## Cyclopropane-fatty-acyl-phospholipid synthase, putative (PP_5365), Pseudomonas putida

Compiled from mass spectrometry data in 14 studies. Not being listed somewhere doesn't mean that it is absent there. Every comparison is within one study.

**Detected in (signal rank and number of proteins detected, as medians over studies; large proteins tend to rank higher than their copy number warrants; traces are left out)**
• cultured cells [no. 640 of 2000 (14 studies, middle half 420 to 790)]

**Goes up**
• acetate vs glucose as carbon source, in Pseudomonas putida KT2440 wild-type strain cultures: 6-fold (n=3)
• glucose with acetate vs glucose alone, in Pseudomonas putida KT2440 wild-type strain cultures: 2.8-fold (n=3)
• evolved strain LSM1 vs parental strain JE3692, both in glucose minimal medium, in cells of engineered Pseudomonas putida KT2440 strains: 1.9-fold (n=4)
• acetate vs glucose as sole carbon source, in rhamnolipid-producing Pseudomonas putida JAG1 (KT2440 derivative) cells grown in M9 mineral medium: 2.4-fold (n=5)

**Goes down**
• p-coumarate added to D-alanine and L-malate vs D-alanine and L-malate alone, in engineered Pseudomonas putida KT2440 strain grown in M9 minimal medium: 3.5-fold (n=3)
• isoprenol vs no isoprenol, in Pseudomonas putida KT2440 strain HGL0500 cultured in M9 glucose medium: 17-fold (n=3)
• isoprenol vs no isoprenol, in Pseudomonas putida KT2440 strain HGL0640 cultured in M9 glucose medium: 7.2-fold (n=3)
• 1 g/L isoprenol vs no isoprenol, in Pseudomonas putida KT2440 carrying an empty vector: 4.2-fold (n=4)
• CRISPRi of PP_0226, PP_0597, PP_4678 vs control strain, in Pseudomonas putida KT2440 cultures: 1.8-fold (n=3)
• CRISPRi PP_0368+PP_0528+PP_0812 vs control strain, in Pseudomonas putida KT2440 CRISPRi strains engineered for isoprenol production: 2.6-fold (n=3)
• CRISPRi PP_0812+PP_0813+PP_1317 vs control strain, in Pseudomonas putida KT2440 CRISPRi strains engineered for isoprenol production: 2.6-fold (n=3)
• CRISPRi PP_0812+PP_2136 vs control strain, in Pseudomonas putida KT2440 CRISPRi strains engineered for isoprenol production: 2.5-fold (n=3)
• CRISPRi PP_0814+PP_0815+PP_1506 vs control strain, in Pseudomonas putida KT2440 CRISPRi strains engineered for isoprenol production: 2.6-fold (n=3)
• acetate-evolved clone vs parental strain, both grown in 100 mM acetate, in genome-reduced Pseudomonas putida KT2440 SEM1.4 cells grown on acetate minimal medium: 9.1-fold (n=4)
• gacA E197K and fabB L77P double mutant vs parental strain, both grown in 100 mM acetate, in genome-reduced Pseudomonas putida KT2440 SEM1.4 cells grown on acetate minimal medium: 2.7-fold (n=4)